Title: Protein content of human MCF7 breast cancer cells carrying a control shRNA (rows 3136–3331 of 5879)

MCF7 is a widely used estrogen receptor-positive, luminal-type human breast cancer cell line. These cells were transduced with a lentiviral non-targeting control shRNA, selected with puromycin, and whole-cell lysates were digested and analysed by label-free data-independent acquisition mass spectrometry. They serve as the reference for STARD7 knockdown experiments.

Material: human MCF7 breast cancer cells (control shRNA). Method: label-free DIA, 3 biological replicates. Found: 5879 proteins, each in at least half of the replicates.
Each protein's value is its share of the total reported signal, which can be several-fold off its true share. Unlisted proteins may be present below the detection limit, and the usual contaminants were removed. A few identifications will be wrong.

Torsin-1A-interacting protein 2 (TOR1AIP2) [Q8NFQ8]; 25 ppm
Iron-sulfur cluster assembly enzyme ISCU (ISCU) [Q9H1K1]; 25 ppm
Proteasome adapter and scaffold protein ECM29 (ECPAS) [Q5VYK3]; 25 ppm
SURP and G-patch domain-containing protein 1 (SUGP1) [Q8IWZ8]; 25 ppm
Tumor necrosis factor receptor type 1-associated DEATH domain protein (TRADD) [Q15628]; 25 ppm
Protein MEMO1 (MEMO1) [Q9Y316]; 25 ppm
Aldehyde dehydrogenase family 3 member A2 (ALDH3A2) [P51648]; 25 ppm
S-adenosyl-L-methionine-dependent tRNA 4-demethylwyosine synthase TYW1 (TYW1) [Q9NV66]; 25 ppm
Histone-binding protein RBBP4 (RBBP4) [Q09028]; 25 ppm
Ribosomal protein S6 kinase beta-2 (RPS6KB2) [Q9UBS0]; 25 ppm
Dedicator of cytokinesis protein 6 (DOCK6) [Q96HP0]; 25 ppm
ATPase family gene 2 protein homolog B (AFG2B) [Q9BVQ7]; 25 ppm
Ras-related protein Rab-1B (RAB1B) [Q9H0U4]; 25 ppm
Syntaxin-3 (STX3) [Q13277]; 25 ppm
Zinc finger transcription factor Trps1 (TRPS1) [Q9UHF7]; 25 ppm
RNA polymerase II-associated protein 3 (RPAP3) [Q9H6T3]; 25 ppm
Mitochondrial import inner membrane translocase subunit Tim23 (TIMM23) [O14925]; 25 ppm
Non-histone chromosomal protein HMG-14 (HMGN1) [P05114]; 25 ppm
Atypical kinase COQ8B, mitochondrial (COQ8B) [Q96D53]; 25 ppm
Kinesin light chain 3 (KLC3) [Q6P597]; 25 ppm
Gamma-taxilin (TXLNG) [Q9NUQ3]; 25 ppm
Integrator complex subunit 3 (INTS3) [Q68E01]; 25 ppm
Calcium uniporter protein, mitochondrial (MCU) [Q8NE86]; 25 ppm
Arfaptin-1 (ARFIP1) [P53367]; 25 ppm
Exocyst complex component 2 (EXOC2) [Q96KP1]; 24 ppm
Activated CDC42 kinase 1 (TNK2) [Q07912]; 24 ppm
Epidermal growth factor receptor kinase substrate 8 (EPS8) [Q12929]; 24 ppm
Mechanosensitive cation channel TMEM63A (TMEM63A) [O94886]; 24 ppm
Guided entry of tail-anchored proteins factor CAMLG (CAMLG) [P49069]; 24 ppm
ATP-binding cassette sub-family C member 5 (ABCC5) [O15440]; 24 ppm
ADP/ATP translocase 1 (SLC25A4) [P12235]; 24 ppm
Kinesin-like protein KIF1A (KIF1A) [Q12756]; 24 ppm
A-kinase anchor protein 17A (AKAP17A) [Q02040]; 24 ppm
Nuclear receptor coactivator 3 (NCOA3) [Q9Y6Q9]; 24 ppm
SIN3-HDAC complex-associated factor (SINHCAF) [Q9NP50]; 24 ppm
THO complex subunit 6 (THOC6) [Q86W42]; 24 ppm
Nucleoporin SEH1 (SEH1L) [Q96EE3]; 24 ppm
Torsin-1A (TOR1A) [O14656]; 24 ppm
Uncharacterized protein KIAA2013 (KIAA2013) [Q8IYS2]; 24 ppm
Testis-expressed protein 2 (TEX2) [Q8IWB9]; 24 ppm
Mucin-5B (MUC5B) [Q9HC84]; 24 ppm
Nucleolar protein 6 (NOL6) [Q9H6R4]; 24 ppm
Ubiquitin-like modifier-activating enzyme 5 (UBA5) [Q9GZZ9]; 24 ppm
NADH dehydrogenase [ubiquinone] iron-sulfur protein 2, mitochondrial (NDUFS2) [O75306]; 24 ppm
Acetoacetyl-CoA synthetase (AACS) [Q86V21]; 24 ppm
eEF1A lysine and N-terminal methyltransferase (METTL13) [Q8N6R0]; 24 ppm
Nuclear pore complex protein Nup88 (NUP88) [Q99567]; 24 ppm
Neurogenic locus notch homolog protein 1 (NOTCH1) [P46531]; 24 ppm
Protein max (MAX) [P61244]; 24 ppm
Abasic site processing protein HMCES (HMCES) [Q96FZ2]; 24 ppm
Glucocorticoid modulatory element-binding protein 2 (GMEB2) [Q9UKD1]; 24 ppm
Coiled-coil domain-containing protein 71 (CCDC71) [Q8IV32]; 24 ppm
Small VCP/p97-interacting protein (SVIP) [Q8NHG7]; 24 ppm
PRKC apoptosis WT1 regulator protein (PAWR) [Q96IZ0]; 24 ppm
SH3 and multiple ankyrin repeat domains protein 2 (SHANK2) [Q9UPX8]; 24 ppm
Transcriptional coactivator YAP1 (YAP1) [P46937]; 24 ppm
Signal-induced proliferation-associated 1-like protein 1 (SIPA1L1) [O43166]; 24 ppm
Enoyl-CoA delta isomerase 2 (ECI2) [O75521]; 24 ppm
WAS/WASL-interacting protein family member 2 (WIPF2) [Q8TF74]; 24 ppm
Protein phosphatase 1D (PPM1D) [O15297]; 24 ppm
Actin filament-associated protein 1 (AFAP1) [Q8N556]; 24 ppm
Heme-binding protein 1 (HEBP1) [Q9NRV9]; 24 ppm
THO complex subunit 2 (THOC2) [Q8NI27]; 24 ppm
Oxidation resistance protein 1 (OXR1) [Q8N573]; 24 ppm
Acyl-CoA (8-3)-desaturase (FADS1) [O60427]; 24 ppm
Sorting nexin-4 (SNX4) [O95219]; 24 ppm
Actin-related protein 10 (ACTR10) [Q9NZ32]; 24 ppm
Calcium and integrin-binding protein 1 (CIB1) [Q99828]; 24 ppm
Small COPII coat GTPase SAR1B (SAR1B) [Q9Y6B6]; 24 ppm
ELKS/Rab6-interacting/CAST family member 1 (ERC1) [Q8IUD2]; 24 ppm
Rho guanine nucleotide exchange factor 16 (ARHGEF16) [Q5VV41]; 24 ppm
Butyrophilin subfamily 2 member A1 (BTN2A1) [Q7KYR7]; 24 ppm
Tax1-binding protein 3 (TAX1BP3) [O14907]; 24 ppm
Striatin-interacting protein 1 (STRIP1) [Q5VSL9]; 24 ppm
Xaa-Pro dipeptidase (PEPD) [P12955]; 24 ppm
Protein CUSTOS (CUSTOS) [Q96C57]; 24 ppm
Keratinocyte-associated transmembrane protein 2 (KCT2) [Q8NC54]; 24 ppm
NADPH-dependent 3-demethoxyubiquinone 3-hydroxylase, mitochondrial (COQ7) [Q99807]; 24 ppm
Transcription factor JunD (JUND) [P17535]; 24 ppm
Ribose-5-phosphate isomerase (RPIA) [P49247]; 23 ppm
Vasorin (VASN) [Q6EMK4]; 23 ppm
DNA fragmentation factor subunit alpha (DFFA) [O00273]; 23 ppm
Mitochondrial ribosome-associated GTPase 1 (MTG1) [Q9BT17]; 23 ppm
Sodium/hydrogen exchanger 1 (SLC9A1) [P19634]; 23 ppm
Sedoheptulokinase (SHPK) [Q9UHJ6]; 23 ppm
Mitochondrial potassium channel ATP-binding subunit (ABCB8) [Q9NUT2]; 23 ppm
Exportin-T (XPOT) [O43592]; 23 ppm
Long-chain fatty acid transport protein 3 (SLC27A3) [Q5K4L6]; 23 ppm
Replication factor C subunit 3 (RFC3) [P40938]; 23 ppm
Survival motor neuron protein (SMN1) [Q16637]; 23 ppm
OTU domain-containing protein 4 (OTUD4) [Q01804]; 23 ppm
Vesicle transport protein USE1 (USE1) [Q9NZ43]; 23 ppm
Cytochrome c oxidase subunit 6A1, mitochondrial (COX6A1) [P12074]; 23 ppm
Lon protease homolog 2, peroxisomal (LONP2) [Q86WA8]; 23 ppm
Serine/threonine-protein kinase 11-interacting protein (STK11IP) [Q8N1F8]; 23 ppm
Transmembrane protein 177 (TMEM177) [Q53S58]; 23 ppm
Tudor and KH domain-containing protein (TDRKH) [Q9Y2W6]; 23 ppm
Calponin-2 (CNN2) [Q99439]; 23 ppm
Retinoid-inducible serine carboxypeptidase (SCPEP1) [Q9HB40]; 23 ppm
Tetratricopeptide repeat protein 4 (TTC4) [O95801]; 23 ppm
Acylphosphatase-2 (ACYP2) [P14621]; 23 ppm
Tubulin epsilon and delta complex protein 1 (TEDC1) [Q86SX3]; 23 ppm
Protein CBFA2T3 (CBFA2T3) [O75081]; 23 ppm
Negative elongation factor C/D (NELFCD) [Q8IXH7]; 23 ppm
RBBP8 N-terminal-like protein (RBBP8NL) [Q8NC74]; 23 ppm
Proto-oncogene c-Rel (REL) [Q04864]; 23 ppm
Transmembrane protein 209 (TMEM209) [Q96SK2]; 23 ppm
Peripheral plasma membrane protein CASK (CASK) [O14936]; 23 ppm
Multivesicular body subunit 12A (MVB12A) [Q96EY5]; 23 ppm
YTH domain-containing family protein 2 (YTHDF2) [Q9Y5A9]; 23 ppm
CLIP-associating protein 2 (CLASP2) [O75122]; 23 ppm
Protein disulfide-isomerase TMX3 (TMX3) [Q96JJ7]; 23 ppm
Alpha-galactosidase A (GLA) [P06280]; 23 ppm
Intraflagellar transport protein 27 homolog (IFT27) [Q9BW83]; 23 ppm
Proline-rich protein PRCC (PRCC) [Q92733]; 23 ppm
Polypyrimidine tract-binding protein 2 (PTBP2) [Q9UKA9]; 23 ppm
U3 small nucleolar ribonucleoprotein protein IMP3 (IMP3) [Q9NV31]; 23 ppm
Ran-binding protein 9 (RANBP9) [Q96S59]; 23 ppm
Protein FAM91A1 (FAM91A1) [Q658Y4]; 23 ppm
Mannosyl-oligosaccharide 1,2-alpha-mannosidase IB (MAN1A2) [O60476]; 23 ppm
Integrator complex subunit 13 (INTS13) [Q9NVM9]; 23 ppm
Zinc finger protein with KRAB and SCAN domains 1 (ZKSCAN1) [P17029]; 23 ppm
Oxysterol-binding protein-related protein 9 (OSBPL9) [Q96SU4]; 23 ppm
Kinesin-like protein KIF3B (KIF3B) [O15066]; 23 ppm
Cytoplasmic dynein 1 light intermediate chain 2 (DYNC1LI2) [O43237]; 23 ppm
Polyisoprenoid diphosphate/phosphate phosphohydrolase PLPP6 (PLPP6) [Q8IY26]; 23 ppm
SHC-transforming protein 1 (SHC1) [P29353]; 23 ppm
Constitutive coactivator of PPAR-gamma-like protein 2 (FAM120C) [Q9NX05]; 23 ppm
Ras-related protein Rab-9A (RAB9A) [P51151]; 23 ppm
Queuine tRNA-ribosyltransferase catalytic subunit 1 (QTRT1) [Q9BXR0]; 23 ppm
Ras-related protein R-Ras2 (RRAS2) [P62070]; 23 ppm
Unconventional myosin-Id (MYO1D) [O94832]; 23 ppm
Vacuolar protein sorting-associated protein 45 (VPS45) [Q9NRW7]; 23 ppm
N-acetyl-D-glucosamine kinase (NAGK) [Q9UJ70]; 23 ppm
Vacuolar protein sorting-associated protein 16 homolog (VPS16) [Q9H269]; 23 ppm
NEDD4-binding protein 3 (N4BP3) [O15049]; 23 ppm
Mitochondrial ubiquitin ligase activator of NFKB 1 (MUL1) [Q969V5]; 23 ppm
Methionine--tRNA ligase, mitochondrial (MARS2) [Q96GW9]; 23 ppm
Catenin delta-2 (CTNND2) [Q9UQB3]; 23 ppm
Aftiphilin (AFTPH) [Q6ULP2]; 22 ppm
Ubiquitin-conjugating enzyme E2 D3 (UBE2D3) [P61077]; 22 ppm
Striatin-4 (STRN4) [Q9NRL3]; 22 ppm
Coiled-coil domain-containing protein 9 (CCDC9) [Q9Y3X0]; 22 ppm
RNA-binding motif, single-stranded-interacting protein 1 (RBMS1) [P29558]; 22 ppm
Volume-regulated anion channel subunit LRRC8A (LRRC8A) [Q8IWT6]; 22 ppm
Transmembrane protein 214 (TMEM214) [Q6NUQ4]; 22 ppm
Sulfhydryl oxidase 1 (QSOX1) [O00391]; 22 ppm
Tubulin--tyrosine ligase-like protein 12 (TTLL12) [Q14166]; 22 ppm
AP-3 complex subunit sigma-2 (AP3S2/ARPIN) [P59780]; 22 ppm
Synaptophysin-like protein 1 (SYPL1) [Q16563]; 22 ppm
Multiple inositol polyphosphate phosphatase 1 (MINPP1) [Q9UNW1]; 22 ppm
Small EDRK-rich factor 2 (SERF2) [P84101]; 22 ppm
U6 snRNA-associated Sm-like protein LSm2 (LSM2) [Q9Y333]; 22 ppm
Casein kinase I isoform delta (CSNK1D) [P48730]; 22 ppm
Nicotinate-nucleotide pyrophosphorylase [carboxylating] (QPRT) [Q15274]; 22 ppm
Cdc42 effector protein 4 (CDC42EP4) [Q9H3Q1]; 22 ppm
Dystonin (DST) [Q03001]; 22 ppm
A-kinase anchor protein 11 (AKAP11) [Q9UKA4]; 22 ppm
WD repeat-containing protein 75 (WDR75) [Q8IWA0]; 22 ppm
Poly(ADP-ribose) glycohydrolase (PARG) [Q86W56]; 22 ppm
Insulin receptor substrate 1 (IRS1) [P35568]; 22 ppm
Very-long-chain 3-oxoacyl-CoA reductase (HSD17B12) [Q53GQ0]; 22 ppm
Elongation factor-like GTPase 1 (EFL1) [Q7Z2Z2]; 22 ppm
DNA-directed RNA polymerase III subunit RPC1 (POLR3A) [O14802]; 22 ppm
Conserved oligomeric Golgi complex subunit 4 (COG4) [Q9H9E3]; 22 ppm
Protein transport protein Sec61 subunit gamma (SEC61G) [P60059]; 22 ppm
Ras GTPase-activating-like protein IQGAP3 (IQGAP3) [Q86VI3]; 22 ppm
Pterin-4-alpha-carbinolamine dehydratase (PCBD1) [P61457]; 22 ppm
[Pyruvate dehydrogenase [acetyl-transferring]]-phosphatase 1, mitochondrial (PDP1) [Q9P0J1]; 22 ppm
Exportin-7 (XPO7) [Q9UIA9]; 22 ppm
NADH dehydrogenase [ubiquinone] 1 alpha subcomplex subunit 3 (NDUFA3) [O95167]; 22 ppm
Aldo-keto reductase family 1 member A1 (AKR1A1) [P14550]; 22 ppm
ATP-binding cassette sub-family C member 3 (ABCC3) [O15438]; 22 ppm
Lymphoid-specific helicase (HELLS) [Q9NRZ9]; 22 ppm
RELT-like protein 1 (RELL1) [Q8IUW5]; 22 ppm
Small ribosomal subunit protein bS18m (MRPS18C) [Q9Y3D5]; 22 ppm
ATP-binding cassette sub-family D member 3 (ABCD3) [P28288]; 22 ppm
Ubiquitin carboxyl-terminal hydrolase 32 (USP32) [Q8NFA0]; 22 ppm
Phosphopantothenate--cysteine ligase (PPCS) [Q9HAB8]; 22 ppm
OCIA domain-containing protein 2 (OCIAD2) [Q56VL3]; 22 ppm
Mitochondrial inner membrane m-AAA protease component paraplegin (SPG7) [Q9UQ90]; 22 ppm
DNA/RNA-binding protein KIN17 (KIN) [O60870]; 22 ppm
Purine nucleoside phosphorylase (PNP) [P00491]; 22 ppm
Nuclear valosin-containing protein-like (NVL) [O15381]; 22 ppm
Zinc finger protein ZPR1 (ZPR1) [O75312]; 22 ppm
Nicotinate phosphoribosyltransferase (NAPRT) [Q6XQN6]; 22 ppm
Replication protein A 14 kDa subunit (RPA3) [P35244]; 22 ppm
DNA damage-binding protein 2 (DDB2) [Q92466]; 22 ppm
Antigen peptide transporter 1 (TAP1) [Q03518]; 22 ppm
Serine/threonine-protein phosphatase 1 regulatory subunit 10 (PPP1R10) [Q96QC0]; 22 ppm
Segment polarity protein dishevelled homolog DVL-3 (DVL3) [Q92997]; 22 ppm
Kinesin-like protein KIF11 (KIF11) [P52732]; 22 ppm
Cilia- and flagella-associated protein 20 (CFAP20) [Q9Y6A4]; 22 ppm
Soluble calcium-activated nucleotidase 1 (CANT1) [Q8WVQ1]; 22 ppm
Unconventional myosin-Vb (MYO5B) [Q9ULV0]; 22 ppm
Cyclic AMP-responsive element-binding protein 1 (CREB1) [P16220]; 22 ppm